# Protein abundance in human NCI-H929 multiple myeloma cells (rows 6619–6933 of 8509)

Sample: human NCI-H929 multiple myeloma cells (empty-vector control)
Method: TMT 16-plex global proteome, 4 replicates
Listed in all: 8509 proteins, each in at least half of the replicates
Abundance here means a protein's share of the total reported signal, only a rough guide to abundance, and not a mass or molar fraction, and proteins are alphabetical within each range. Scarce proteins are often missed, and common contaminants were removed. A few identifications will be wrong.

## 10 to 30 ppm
gene	description
AASDH	Beta-alanine-activating enzyme
ABLIM2	Actin-binding LIM protein 2
ACD	Adrenocortical dysplasia protein homolog
ACY3	N-acyl-aromatic-L-amino acid amidohydrolase (carboxylate-forming)
ADAM28	Disintegrin and metalloproteinase domain-containing protein 28
ADAM8	Disintegrin and metalloproteinase domain-containing protein 8
ADM	Pro-adrenomedullin
ADO	2-aminoethanethiol dioxygenase
AGGF1	Angiogenic factor with G patch and FHA domains 1
AGTRAP	Type-1 angiotensin II receptor-associated protein
AHNAK2	Protein AHNAK2
AHR	Aryl hydrocarbon receptor
AHRR	Aryl hydrocarbon receptor repressor
AIFM2	Ferroptosis suppressor protein 1
AKAP6	A-kinase anchor protein 6
ALG10B/ALG10	Dol-P-Glc:Glc(2)Man(9)GlcNAc(2)-PP-Dol alpha-1,2-glucosyltransferase
ALG3	Dol-P-Man:Man(5)GlcNAc(2)-PP-Dol alpha-1,3-mannosyltransferase
ALMS1	Centrosome-associated protein ALMS1
ANKRD13C	Ankyrin repeat domain-containing protein 13C
ANKRD16	Ankyrin repeat domain-containing protein 16
ANKRD26	Ankyrin repeat domain-containing protein 26
APOBEC3D	single-stranded DNA cytosine deaminase
APOL1	Apolipoprotein L1
ARL13B	ADP-ribosylation factor-like protein 13B
ARLN	Sarcoplasmic/endoplasmic reticulum calcium ATPase regulator ARLN
ARPP19	cAMP-regulated phosphoprotein 19
ARSB	Arylsulfatase B
ATF7	Cyclic AMP-dependent transcription factor ATF-7
ATG101	Autophagy-related protein 101
ATPAF2	ATP synthase mitochondrial F1 complex assembly factor 2
ATRN	Attractin
BCL11A	BCL11 transcription factor A
BCL11B	B-cell lymphoma/leukemia 11B
BDH2	Dehydrogenase/reductase SDR family member 6
BICRAL	BRD4-interacting chromatin-remodeling complex-associated protein-like
BRCA2	Breast cancer type 2 susceptibility protein
BRF2	Transcription factor IIIB 50 kDa subunit
BTBD2	BTB/POZ domain-containing protein 2
C1orf43	Protein C1orf43
C9orf40	Uncharacterized protein C9orf40
CARHSP1	Calcium-regulated heat-stable protein 1
CASKIN2	Caskin-2
CASTOR2	Cytosolic arginine sensor for mTORC1 subunit 2
CCDC106	Coiled-coil domain-containing protein 106
CCDC14	Coiled-coil domain-containing protein 14
CCDC149	Coiled-coil domain-containing protein 149
CDC42SE1	CDC42 small effector protein 1
CDC7	Cell division cycle 7-related protein kinase
CDCA7L	Cell division cycle-associated 7-like protein
CDH15	Cadherin-15
CDIPT	CDP-diacylglycerol--inositol 3-phosphatidyltransferase
CENPN	Centromere protein N
CES3	Carboxylesterase 3
CFAP410	Cilia- and flagella-associated protein 410
CFL2	Cofilin-2
CHMP6	Charged multivesicular body protein 6
CHRM3	Muscarinic acetylcholine receptor M3
CHTF8	Chromosome transmission fidelity protein 8 homolog
CLSTN1	Calsyntenin-1
CMC1	COX assembly mitochondrial protein homolog
COMMD5	COMM domain-containing protein 5
COX11	Cytochrome c oxidase assembly protein COX11, mitochondrial
COX7C	Cytochrome c oxidase subunit 7C, mitochondrial
CRAMP1	Protein cramped-like
CRTC1	CREB-regulated transcription coactivator 1
CRYBG1	Beta/gamma crystallin domain-containing protein 1
CTSS	Cathepsin S
CUEDC2	CUE domain-containing protein 2
CYB5B	Cytochrome b5 type B
CYBC1	Cytochrome b-245 chaperone 1
DCAKD	Dephospho-CoA kinase domain-containing protein
DDIT4	DNA damage-inducible transcript 4 protein
DERL2	Derlin-2
DERPC	Decreased expression in renal and prostate cancer protein
DHRSX	Polyprenol dehydrogenase
DNM1	Dynamin-1
DPM3	Dolichol-phosphate mannosyltransferase subunit 3
DPY19L3	Protein C-mannosyl-transferase DPY19L3
DTWD2	tRNA-uridine aminocarboxypropyltransferase 2
DUSP11	RNA/RNP complex-1-interacting phosphatase
EFNB2	Ephrin-B2
EFR3B	Protein EFR3 homolog B
ENOX1/CCDC7/ENOX2	Ecto-NOX disulfide-thiol exchanger 1
EPHA3	Ephrin type-A receptor 3
EPOP	Elongin BC and Polycomb repressive complex 2-associated protein
ERGIC2	Endoplasmic reticulum-Golgi intermediate compartment protein 2
EZH1	Histone-lysine N-methyltransferase EZH1
F2R	Proteinase-activated receptor 1
F8A1	40-kDa huntingtin-associated protein
FAM204A	Protein FAM204A
FAM219A	Protein FAM219A
FAM43A	Protein FAM43A
FBN1	Fibrillin-1
FBXO28	F-box only protein 28
FERRY3	Ferry endosomal RAB5 effector complex subunit 3
FIG4	Polyphosphoinositide phosphatase
FIRRM	FIGNL1-interacting regulator of recombination and mitosis
FITM2	Acyl-coenzyme A diphosphatase FITM2
FNBP1L	Formin-binding protein 1-like
FOXM1	Forkhead box protein M1
FOXP1	Forkhead box protein P1
FPGS	Folylpolyglutamate synthase, mitochondrial
GABPB1	GA-binding protein subunit beta-1
GALNT10	Polypeptide N-acetylgalactosaminyltransferase 10
GLMP	Glycosylated lysosomal membrane protein
GNAI1	Guanine nucleotide-binding protein G(i) subunit alpha-1
GPAT3	Glycerol-3-phosphate acyltransferase 3
GPN1	GPN-loop GTPase 1
GPX3	Glutathione peroxidase 3
GTF3A	Transcription factor IIIA
H1-6	Histone H1t
HACD2	Very-long-chain (3R)-3-hydroxyacyl-CoA dehydratase 2
HDAC9	Histone deacetylase 9
HDDC3	Guanosine-3',5'-bis(diphosphate) 3'-pyrophosphohydrolase MESH1
HEXD	Hexosaminidase D
HIVEP3	Transcription factor HIVEP3
HLA-F	HLA class I histocompatibility antigen, alpha chain F
HOMER1	Homer protein homolog 1
IKZF5	Zinc finger protein Pegasus
IL2RG	Cytokine receptor common subunit gamma
IL6ST	Interleukin-6 receptor subunit beta
IPPK	Inositol-pentakisphosphate 2-kinase
IRF1	Interferon regulatory factor 1
ITFG2	KICSTOR complex protein ITFG2
ITGB3BP	Centromere protein R
JADE1	Protein Jade-1
JMJD4	2-oxoglutarate and iron-dependent oxygenase JMJD4
KAT6B	Histone acetyltransferase KAT6B
KCNA3	Potassium voltage-gated channel subfamily A member 3
KCT2	Keratinocyte-associated transmembrane protein 2
KCTD1	BTB/POZ domain-containing protein KCTD1
KCTD15	BTB/POZ domain-containing protein KCTD15
KDM8	Bifunctional peptidase and arginyl-hydroxylase JMJD5
KIF7	Kinesin-like protein KIF7
KLHL8	Kelch-like protein 8
LAGE3	EKC/KEOPS complex subunit LAGE3
LAMTOR2	Ragulator complex protein LAMTOR2
LATS1	Serine/threonine-protein kinase LATS1
LENG1	Leukocyte receptor cluster member 1
LETMD1	LETM1 domain-containing protein 1
LMBRD1	Lysosomal cobalamin transport escort protein LMBD1
LOC122526780	Uncharacterized protein
LOC728743	C2H2-type domain-containing protein
LPCAT3	Lysophospholipid acyltransferase 5
LRRC14	Leucine-rich repeat-containing protein 14
LRRC20	Leucine-rich repeat-containing protein 20
LSM7	U6 snRNA-associated Sm-like protein LSm7
MACIR	Macrophage immunometabolism regulator
MAD2L2	Mitotic spindle assembly checkpoint protein MAD2B
MAF1	Repressor of RNA polymerase III transcription MAF1 homolog
MAML1	Mastermind-like protein 1
MAN1C1	Mannosyl-oligosaccharide 1,2-alpha-mannosidase IC
MAPK1IP1L	MAPK-interacting and spindle-stabilizing protein-like
MBIP	MAP3K12-binding inhibitory protein 1
MCFD2	Multiple coagulation factor deficiency protein 2
MED9	Mediator of RNA polymerase II transcription subunit 9
MEIS1/MEIS2	Homeobox protein Meis1
METAP1D	Methionine aminopeptidase 1D, mitochondrial
METTL17	Ribosome assembly protein METTL17, mitochondrial
MFSD1	Lysosomal dipeptide transporter MFSD1
MFSD11	UNC93-like protein MFSD11
MRM1	rRNA methyltransferase 1, mitochondrial
MRPL34	Large ribosomal subunit protein bL34m
MRPS28	Small ribosomal subunit protein bS1m
MRPS33	Small ribosomal subunit protein mS33
MYO10	Unconventional myosin-X
MZT2B	Mitotic-spindle organizing protein 2B
NFKBIE	NF-kappa-B inhibitor epsilon
NHSL1	NHS-like protein 1
NOS1AP	Carboxyl-terminal PDZ ligand of neuronal nitric oxide synthase protein
NR1D1	Nuclear receptor subfamily 1 group D member 1
NR2C2AP	Nuclear receptor 2C2-associated protein
NR2F6	Nuclear receptor subfamily 2 group F member 6
NRGN	Neurogranin
NT5E	5'-nucleotidase
NUFIP1	FMR1-interacting protein NUFIP1
OARD1	ADP-ribose glycohydrolase OARD1
OASL	2'-5'-oligoadenylate synthase-like protein
OGDHL	2-oxoglutarate dehydrogenase-like, mitochondrial
OGFOD3	2-oxoglutarate and iron-dependent oxygenase domain-containing protein 3
OGG1	N-glycosylase/DNA lyase
OSBPL7	Oxysterol-binding protein-related protein 7
P2RX1	P2X purinoceptor 1
PBLD	Phenazine biosynthesis-like domain-containing protein
PCYOX1L	Prenylcysteine oxidase 1-like
PDCD2	Programmed cell death protein 2
PDE5A	cGMP-specific 3',5'-cyclic phosphodiesterase
PDGFRL	Platelet-derived growth factor receptor-like protein
PEX12	Peroxisome assembly protein 12
PEX5L	PEX5-related protein
PGK2	Phosphoglycerate kinase 2
PHACTR2	Phosphatase and actin regulator 2
PLEKHA3	Pleckstrin homology domain-containing family A member 3
PLEKHG4	Puratrophin-1
PLPPR2	Phospholipid phosphatase-related protein type 2
PLSCR1	Phospholipid scramblase 1
POLL	DNA polymerase lambda
PPFIBP1	Liprin-beta-1
PPP1R16A	Protein phosphatase 1 regulatory subunit 16A
PPP1R35	Protein phosphatase 1 regulatory subunit 35
PPT2	Lysosomal thioesterase PPT2
PRMT7	Protein arginine N-methyltransferase 7
PRR3	Proline-rich protein 3
PRXL2B	Prostamide/prostaglandin F synthase
PSMC3IP	Homologous-pairing protein 2 homolog
PTAR1	Protein prenyltransferase alpha subunit repeat-containing protein 1
PTDSS1	Phosphatidylserine synthase 1
PXMP2	Peroxisomal membrane protein 2
PYGO2	Pygopus homolog 2
R3HDM2	R3H domain-containing protein 2
RAB33A	Ras-related protein Rab-33A
RABL2B/RABL2A	Rab-like protein 2B
RAD51	DNA repair protein RAD51 homolog 1
RALB	Ras-related protein Ral-B
RANGRF	Ran guanine nucleotide release factor
RAPGEF4	Rap guanine nucleotide exchange factor 4
RBFA	Putative ribosome-binding factor A, mitochondrial
RBX1	E3 ubiquitin-protein ligase RBX1
RCAN1	Calcipressin-1
RDH10	Retinol dehydrogenase 10
REV3L	DNA polymerase zeta catalytic subunit
RGS20	Regulator of G-protein signaling 20
RP9	Retinitis pigmentosa 9 protein
RPS29	Small ribosomal subunit protein uS14
RRAS	Ras-related protein R-Ras
RRM2B	Ribonucleoside-diphosphate reductase subunit M2 B
RTN4RL2	Reticulon-4 receptor-like 2
RUNX1	Runt-related transcription factor 1
RWDD4	RWD domain-containing protein 4
S100PBP	S100P-binding protein
SBNO2	Protein strawberry notch homolog 2
SC5D	Lathosterol oxidase
SEPSECS	O-phosphoseryl-tRNA(Sec) selenium transferase
SERF2	Small EDRK-rich factor 2
SETD1B	Histone-lysine N-methyltransferase SETD1B
SFXN3	Sideroflexin-3
SGK3	Serine/threonine-protein kinase Sgk3
SH3PXD2B	SH3 and PX domain-containing protein 2B
SIK2	Serine/threonine-protein kinase SIK2
SIPA1L3	Signal-induced proliferation-associated 1-like protein 3
SLC20A1	Sodium-dependent phosphate transporter 1
SLC23A2	Solute carrier family 23 member 2
SLC25A42	Mitochondrial coenzyme A transporter SLC25A42
SLC25A44	Solute carrier family 25 member 44
SLC26A2	Sulfate transporter
SLC2A13	Proton myo-inositol cotransporter
SLC38A2	Sodium-coupled neutral amino acid symporter 2
SLFN5	Schlafen family member 5
SMIM12	Small integral membrane protein 12
SMPD2	Sphingomyelin phosphodiesterase 2
SNAPC3	snRNA-activating protein complex subunit 3
SNX11	Sorting nexin-11
SNX30	Sorting nexin-30
SPG21	Maspardin
SPINDOC	Spindlin interactor and repressor of chromatin-binding protein
SPRED1	Sprouty-related, EVH1 domain-containing protein 1
SS18L1	Calcium-responsive transactivator
SSBP2	Single-stranded DNA-binding protein 2
ST3GAL5	Lactosylceramide alpha-2,3-sialyltransferase
SVIP	Small VCP/p97-interacting protein
TAF10	Transcription initiation factor TFIID subunit 10
TAF12	Transcription initiation factor TFIID subunit 12
TAF1C	TATA box-binding protein-associated factor RNA polymerase I subunit C
TANC1	Protein TANC1
TANC2	Protein TANC2
TAS1R3	Taste receptor type 1 member 3
TBC1D30	TBC1 domain family member 30
TDP2	Tyrosyl-DNA phosphodiesterase 2
TFPT	TCF3 fusion partner
TIMM23/TIMM23B	Mitochondrial import inner membrane translocase subunit Tim23
TK2	Thymidine kinase 2, mitochondrial
TM7SF2	Delta(14)-sterol reductase TM7SF2
TMCO4	Transmembrane and coiled-coil domain-containing protein 4
TMEM101	Transmembrane protein 101
TMEM131L	Transmembrane protein 131-like
TMEM184B	Transmembrane protein 184B
TMEM231	Transmembrane protein 231
TNK2	Activated CDC42 kinase 1
TPPP	Tubulin polymerization-promoting protein
TPST1	Protein-tyrosine sulfotransferase 1
TRAF4	TNF receptor-associated factor 4
TRPC4AP	Short transient receptor potential channel 4-associated protein
TSC22D3	TSC22 domain family protein 3
TSPAN33	Tetraspanin-33
TSPAN7	Tetraspanin-7
TSPYL2	Testis-specific Y-encoded-like protein 2
TTYH2	Protein tweety homolog 2
TXNRD3	Thioredoxin reductase 3
UBA52	Ubiquitin-ribosomal protein eL40 fusion protein
UBE2D1	Ubiquitin-conjugating enzyme E2 D1
UBXN2B	UBX domain-containing protein 2B
UMAD1	UBAP1-MVB12-associated (UMA)-domain containing protein 1
UNKL	Putative E3 ubiquitin-protein ligase UNKL
URM1	Ubiquitin-related modifier 1
USP37	Ubiquitin carboxyl-terminal hydrolase 37
UVSSA	UV-stimulated scaffold protein A
VTI1A	Vesicle transport through interaction with t-SNAREs homolog 1A
WDR19	WD repeat-containing protein 19
WDR45B	WD repeat domain phosphoinositide-interacting protein 3
WDR73	Integrator complex assembly factor WDR73
WIPI2	WD repeat domain phosphoinositide-interacting protein 2
XBP1	X-box-binding protein 1
XK	Endoplasmic reticulum membrane adapter protein XK
ZCRB1	Zinc finger CCHC-type and RNA-binding motif-containing protein 1
ZFPL1	Zinc finger protein-like 1
ZNF131	Zinc finger protein 131
ZNF14	Zinc finger protein 14
ZNF33A	Zinc finger protein 33A
ZNF410	Zinc finger protein 410
ZNF518B	Zinc finger protein 518B
ZNF581	Zinc finger protein 581
ZNF655	Zinc finger protein 655
ZNF740	Zinc finger protein 740
ZNF791	Zinc finger protein 791
ZNF8	Zinc finger protein 8